**DNA-directed RNA polymerases I and III subunit RPAC2 (POLR1D), Homo sapiens (entries 1 to 221 of 442)**

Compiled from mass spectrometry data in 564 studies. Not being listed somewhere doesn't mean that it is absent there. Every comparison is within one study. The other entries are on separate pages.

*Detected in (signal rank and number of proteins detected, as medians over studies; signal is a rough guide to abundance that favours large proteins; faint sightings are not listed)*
- colon cancer cells; no. 810 of 6100 (1 study)
- SCaBER cells; no. 840 of 5400 (1 study)
- IMR-90 cells; no. 1200 of 7500 (1 study)
- colon organoids; no. 1300 of 7500 (1 study)
- VL-17A cells; no. 1200 of 6100 (1 study)
- melanoma cells; no. 1500 of 7400 (1 study)
- QBI-293 cells; no. 1500 of 7000 (1 study)
- LP-1 cells; no. 1700 of 8100 (1 study)
- HEK293T cells (Homo sapiens with Severe acute respiratory syndrome coronavirus 2); no. 1400 of 5200 (1 study)
- OPM-2 cells; no. 1700 of 8100 (1 study)
- Flp-In 293 cells; no. 1700 of 7700 (1 study)
- OV81.2 cells; no. 1700 of 7200 (1 study)
- pluripotent stem cells; no. 1600 of 5600 (1 study)
- H441 cells; no. 1800 of 7600 (3 studies, 1600 to 2200)
- MOLM-13 cells; no. 1800 of 7600 (2 studies, 1200 to 2500)
- JHOC-5 cells; no. 1800 of 6900 (2 studies, 1600 to 1900)
- skin-derived mast cells; no. 1400 of 4100 (1 study)
- Flp-In T-REx 293 cells; no. 2000 of 8300 (1 study)
- transplanted colon organoids; no. 1500 of 4700 (1 study)
- BE(2)-C cells; no. 1900 of 7400 (1 study)
- mobilized peripheral blood CD34+ cells; no. 2000 of 8300 (1 study)
- KM12SM cells; no. 1800 of 6700 (1 study)
- HEK293 Flp-In cells; no. 2100 of 8400 (1 study)
- iPSC-derived dopaminergic neurons; no. 2100 of 8800 (1 study)
- leukemic stem/progenitor cells; no. 2000 of 7800 (1 study)
- KM12C cells; no. 1900 of 6800 (1 study)
- HD-MB03 cells; no. 1500 of 4300 (2 studies, 1200 to 1900)
- stem cell-derived islets; no. 1600 of 4700 (1 study)
- ES-2 cells; no. 1600 of 4800 (1 study)
- naive pluripotent stem cells; no. 1600 of 4300 (1 study)
- pancreatic cancer cells; no. 2000 of 7000 (2 studies, 1700 to 2400)
- HT-29 cells; no. 2100 of 7500 (5 studies, 1400 to 3500)
- MD55A3 cells; no. 2100 of 7700 (1 study)
- HEL cells; no. 1800 of 5500 (1 study)
- KG-1 cells; no. 1900 of 6000 (1 study)
- skin organoid epidermis; no. 2100 of 7100 (1 study)
- skin tumor; no. 2000 of 6500 (1 study)
- SK-MEL-2 cells; no. 2000 of 6600 (1 study)
- NLF cells; no. 1500 of 3600 (1 study)
- MFM223 and MDA-MB-231 cells; no. 2100 of 6900 (1 study)
- AGS cells; no. 1800 of 5300 (3 studies, 1700 to 2700)
- BeWo b30 cells; no. 1600 of 4000 (1 study)
- IGROV1 cells; no. 1800 of 5200 (1 study)
- A431 cells; no. 2000 of 6200 (4 studies, 820 to 3400)
- lymphoma cell lines; no. 2500 of 9100 (1 study)
- OVCAR-3 cells; no. 2400 of 8700 (2 studies)
- H1299 cells; no. 2000 of 5900 (2 studies, 1600 to 2500)
- OCI-AML2 cells; no. 1800 of 4400 (2 studies, 1000 to 2500)
- SW620 cells; no. 2200 of 6700 (4 studies, 1600 to 3500)
- SW480 cells; no. 2300 of 7400 (6 studies, 1300 to 3400)
- MCF10A cells; no. 2200 of 6300 (7 studies, 1600 to 3200)
- H4 cells; no. 1900 of 5100 (1 study)
- Jurkat cells; no. 2200 of 6700 (12 studies, middle half 1800 to 2800)
- HEK293T cells; no. 2100 of 5700 (32 studies, middle half 1600 to 2800)
- LNCaP cells; no. 2200 of 6300 (5 studies, 1800 to 4200)
- prostate cancer cells; no. 2500 of 8400 (2 studies, 1500 to 3500)
- MV4-11 cells; no. 2200 of 6300 (6 studies, 870 to 3100)
- HEK293 cells; no. 2300 of 6900 (35 studies, middle half 1700 to 2900)
- HL-60 cells; no. 2100 of 5700 (3 studies, 1100 to 3800)
- skin; no. 1900 of 4700 (1 study)
- MEG-01 cells; no. 2400 of 7300 (2 studies, 1900 to 2900)
- NBL-S cells; no. 1800 of 3900 (1 study)
- coronary artery endothelial cells; no. 2000 of 4700 (3 studies, 1400 to 3200)
- HAP1 cells; no. 2400 of 7000 (10 studies, middle half 1900 to 3000)
- cancer cell lines; no. 2400 of 6900 (2 studies, 2000 to 2800)
- PLB-985 cells; no. 2200 of 5900 (1 study)
- colorectal cancer organoids; no. 2300 of 6300 (2 studies, 1300 to 3300)
- colorectal tumor; no. 2600 of 8000 (2 studies, 2200 to 3000)
- NIH:OVCAR-3 cells; no. 2000 of 4900 (1 study)
- HEL92.1.7 cells; no. 2200 of 5800 (1 study)
- SK-N-BE(2) cells; no. 2400 of 6600 (2 studies, 1400 to 3300)
- pancreatic islets; no. 2400 of 6900 (1 study)
- HCT116 cells; no. 2200 of 5700 (25 studies, middle half 1900 to 2900)
- SupT1 cells; no. 1400 of 2300 (1 study)
- iPSC-derived midbrain progenitor cells; no. 2400 of 6700 (1 study)
- trophoblast stem cells; no. 2100 of 5200 (2 studies, 1900 to 2300)
- MM6 cells; no. 2300 of 5900 (1 study)
- SW48 cells; no. 1700 of 3400 (1 study)
- Panc-1 cells; no. 2400 of 6600 (5 studies, 1500 to 3500)
- Kasumi-1 cells; no. 2000 of 4500 (2 studies, 810 to 3100)
- PC-3 cells; no. 2500 of 7500 (5 studies, 1800 to 2900)
- granulosa cells; no. 2200 of 5700 (1 study)
- endothelial colony forming cells; no. 2700 of 8300 (1 study)
- DLD-1 cells; no. 2200 of 5600 (6 studies, 1500 to 2900)
- keratinocytes; no. 2000 of 4500 (2 studies, 1500 to 2500)
- OV231 cells; no. 2500 of 7200 (1 study)
- H460 cells; no. 2100 of 4800 (2 studies, 1400 to 2700)
- SK-BR-3 cells; no. 2200 of 5600 (3 studies, 860 to 3000)
- aortic endothelial cells; no. 2800 of 8600 (1 study)
- Mono-Mac-6 cells; no. 2400 of 6000 (1 study)
- HGEK-16 gingival keratinocytes (Homo sapiens with Aggregatibacter aphrophilus); no. 1800 of 3300 (1 study)
- BT40 cells; no. 2100 of 4600 (1 study)
- NB4 cells; no. 2400 of 6000 (1 study)
- BLM cells; no. 2700 of 7700 (1 study)
- LS174T cells; no. 2100 of 4700 (2 studies)
- U937 cells; no. 2300 of 5400 (6 studies, 970 to 4600)
- 22Rv1 cells; no. 2300 of 5500 (6 studies, 460 to 4500)
- SK-MEL-147 cells; no. 2800 of 8000 (1 study)
- HGEK-16 gingival keratinocytes (Homo sapiens with Aggregatibacter aphrophilus with Aggregatibacter actinomycetemcomitans); no. 1800 of 3300 (1 study)
- A375R cells; no. 2400 of 5600 (1 study)
- DU145 cells; no. 2500 of 6200 (2 studies, 2400 to 2600)
- AML cells; no. 2500 of 6000 (3 studies, 2000 to 3300)
- HGEK-16 gingival keratinocytes (Homo sapiens with Aggregatibacter actinomycetemcomitans); no. 1800 of 3300 (1 study)
- brain endothelial cells; no. 2900 of 8500 (1 study)
- iPSC-derived cardiomyocytes; no. 2500 of 6200 (3 studies, 800 to 2700)
- SNU-387 cells; no. 2500 of 6300 (2 studies, 2400 to 2700)
- HT-1080 cells; no. 2900 of 8200 (3 studies, 2900 to 3900)
- K562 cells; no. 2500 of 6000 (18 studies, middle half 1900 to 3100)
- OVSAHO cells; no. 2300 of 5000 (1 study)
- SNU-C5 cells (Homo sapiens with Escherichia coli); no. 3100 of 9100 (1 study)
- MCF-7 cells; no. 2600 of 6400 (19 studies, middle half 1500 to 3200)
- induced pluripotent stem cells; no. 2800 of 7800 (10 studies, middle half 2000 to 3100)
- Huh7 xenograft tumor (Homo sapiens with Mus musculus); no. 2100 of 4400 (1 study)
- HBEC3-KT cells; no. 2200 of 4600 (1 study)
- A549-ACE2 cells (Homo sapiens with Severe acute respiratory syndrome coronavirus 2); no. 2400 of 5400 (2 studies, 2200 to 2600)
- acute myeloid leukemia cells; no. 2100 of 4300 (1 study)
- HUVEC; no. 3000 of 8500 (3 studies, 3000 to 3200)
- HepG2 cells; no. 2700 of 6700 (16 studies, middle half 2200 to 2900)
- HGEK-16 gingival keratinocytes; no. 1800 of 3100 (1 study)
- U2OS cells; no. 2700 of 6700 (11 studies, middle half 1900 to 3900)
- N/TERT keratinocytes; no. 2200 of 4700 (1 study)
- A549-ACE2 cells; no. 2400 of 5400 (2 studies, 2200 to 2600)
- fibroblasts; no. 2900 of 7600 (1 study)
- SNU-C5 cells; no. 2900 of 8000 (1 study)
- HaCaT cells; no. 3000 of 8400 (3 studies, 2700 to 3300)
- A431/CCKBR cells; no. 2000 of 3500 (1 study)
- THP-1 cells; no. 2600 of 6100 (8 studies, middle half 2300 to 3400)
- SUM159PT cells; no. 2600 of 6000 (4 studies, 530 to 3300)
- SK-N-BE(2)-C cells; no. 2300 of 4700 (1 study)
- SW1463 cells; no. 3100 of 8600 (1 study)
- OCI-AML5 cells; no. 2500 of 5900 (1 study)
- bone marrow mesenchymal stromal cells; no. 2500 of 5800 (1 study)
- OE33 cells; no. 2000 of 3700 (1 study)
- BT-474 cells; no. 3000 of 8000 (2 studies)
- RKO cells; no. 2700 of 6500 (6 studies, 790 to 4200)
- stratum corneum; no. 2000 of 3500 (1 study)
- A549-ACE2 cells (Homo sapiens with Severe acute respiratory syndrome-related coronavirus); no. 2500 of 5700 (1 study)
- RCC4 cells; no. 2700 of 6300 (1 study)
- A2780 cells; no. 2900 of 7300 (3 studies, 1800 to 3400)
- EA.hy926 cells; no. 3000 of 7900 (2 studies, 2100 to 3900)
- KURAMOCHI cells; no. 2400 of 5100 (1 study)
- hESC-derived organoids; no. 2900 of 7200 (1 study)
- KG-1a cells; no. 2600 of 6000 (1 study)
- cardiac endothelial cells; no. 3100 of 8400 (1 study)
- BT-549 cells; no. 2800 of 7000 (3 studies, 1600 to 4300)
- T-ALL cells; no. 2900 of 7500 (1 study)
- P12-ICHIKAWA cells; no. 2000 of 3300 (1 study)
- PL-21 cells; no. 2600 of 5700 (1 study)
- LNCaP AI cells; no. 2800 of 6700 (1 study)
- A375 cells; no. 2700 of 6000 (10 studies, middle half 2400 to 3100)
- iPSC-derived cardiomyocyte differentiation culture; no. 2300 of 4400 (1 study)
- exocrine pancreas; no. 2600 of 5800 (2 studies, 2500 to 2800)
- LS1034 cells; no. 3100 of 7900 (1 study)
- EBC-1 cells; no. 2400 of 5000 (2 studies, 1300 to 3500)
- dermal fibroblasts; no. 2700 of 5800 (3 studies, 2500 to 5600)
- NB1 cells; no. 3200 of 8300 (2 studies, 2100 to 4300)
- A549 cells (Homo sapiens with Severe acute respiratory syndrome coronavirus 2); no. 2600 of 5500 (2 studies, 2400 to 2800)
- skin fibroblasts; no. 2600 of 5700 (3 studies, 2500 to 2900)
- LM2 cells; no. 3000 of 7100 (1 study)
- AMO-1 cells; no. 2200 of 3900 (2 studies, 1400 to 3000)
- colon goblet cells; no. 2900 of 6800 (1 study)
- Ramos cells; no. 2400 of 4500 (3 studies, 2300 to 2600)
- A549 cells (Homo sapiens with Human adenovirus C serotype 5); no. 2700 of 5600 (1 study)
- neural progenitor cells; no. 3000 of 7300 (3 studies, 2300 to 3100)
- ME-1 cells; no. 2700 of 5800 (1 study)
- A549 cells; no. 2900 of 6500 (18 studies, middle half 2700 to 3700)
- dermal microvascular endothelial cells; no. 2900 of 6700 (2 studies, 2800 to 3100)
- GAMG cells; no. 3100 of 7400 (1 study)
- RPMI-8226 cells; no. 2800 of 6200 (2 studies, 2500 to 3100)
- H1792 cells; no. 1900 of 2900 (1 study)
- ML-2 cells; no. 2700 of 5800 (1 study)
- EOL-1 cells; no. 2800 of 5900 (1 study)
- jejunal enteroids; no. 3000 of 6700 (1 study)
- double-positive cells; no. 2800 of 5800 (1 study)
- NCI-H23 cells; no. 2800 of 6100 (2 studies, 2000 to 3700)
- JeKo-1 cells; no. 2700 of 5500 (1 study)
- lung endothelial cells; no. 3400 of 8500 (1 study)
- T-REx-293 cells; no. 3100 of 7100 (2 studies, 2700 to 3400)
- bone marrow plasma cells; no. 2600 of 4900 (2 studies, 1800 to 3300)
- MEL202 R625G-DEG cells; no. 3300 of 7900 (1 study)
- NCI-H660 cells; no. 3600 of 9500 (1 study)
- QH cells; no. 2200 of 3500 (1 study)
- MM.1S cells; no. 2800 of 5600 (6 studies, 1800 to 4500)
- monocyte-derived macrophages; no. 3000 of 6300 (2 studies, 2600 to 3300)
- SK-OV-3 cells; no. 2500 of 4400 (2 studies, 2300 to 2700)
- SK-MEL-28 cells; no. 3100 of 7000 (2 studies, 2000 to 4300)
- Ewing sarcoma cells; no. 3200 of 7300 (1 study)
- MIA PaCa-2 cells; no. 2700 of 5200 (7 studies, 1900 to 4300)
- kidney endothelial cells; no. 3500 of 8500 (1 study)
- SK-N-SH cells (Homo sapiens with Severe acute respiratory syndrome coronavirus 2); no. 2600 of 4600 (1 study)
- UT-7 cells; no. 2900 of 5900 (1 study)
- HK-2 cells (Homo sapiens with Severe acute respiratory syndrome coronavirus 2); no. 2500 of 4300 (1 study)
- Huh7 cells; no. 3300 of 7400 (9 studies, middle half 2700 to 5100)
- MDA-MB-231 cells; no. 2700 of 4900 (17 studies, middle half 2500 to 2900)
- HPNE cells; no. 2700 of 4900 (1 study)
- LM3 cells; no. 2800 of 5300 (1 study)
- neurons; no. 2900 of 5800 (1 study)
- liver endothelial cells; no. 3500 of 8400 (1 study)
- KYSE-270 cells; no. 3500 of 8300 (1 study)
- SIG-M5 cells; no. 2900 of 5800 (1 study)
- RS4;11 cells; no. 2900 of 5800 (1 study)
- HMEC-1 cells; no. 2200 of 3300 (1 study)
- N/TERT-1 keratinocytes; no. 3200 of 6900 (1 study)
- EGI-1 cells; no. 3000 of 5800 (1 study)
- RC-K8 cells; no. 3400 of 7800 (1 study)
- IMR-32 cells; no. 2200 of 3200 (1 study)
- CD4+ T cells; no. 3400 of 7700 (2 studies, 2200 to 4700)
- ovarian tumor; no. 3500 of 8100 (2 studies, 2900 to 4200)
- SEM cells; no. 3500 of 8100 (1 study)
- brain microvascular endothelial cells; no. 2900 of 5300 (3 studies, 2800 to 3600)
- T24 cells; no. 3500 of 7700 (2 studies, 3000 to 3900)
- memory T cells; no. 2900 of 5500 (1 study)
- cardiac organoids; no. 3200 of 6600 (1 study)
- OMM2.5 cells; no. 2300 of 3400 (1 study)
- U251 cells; no. 3300 of 6600 (2 studies, 2800 to 3700)
- naive T cells; no. 2900 of 5400 (1 study)
- KM12 cells; no. 3300 of 6700 (1 study)
- OCI-AML3 cells; no. 2600 of 4100 (3 studies, 620 to 2700)
- ChiPS4 cells; no. 2500 of 3900 (1 study)
- U1 cells (Homo sapiens with Human immunodeficiency virus 1); no. 3300 of 6400 (1 study)
- MDA-MB-468 cells; no. 3700 of 8200 (2 studies, 2200 to 5200)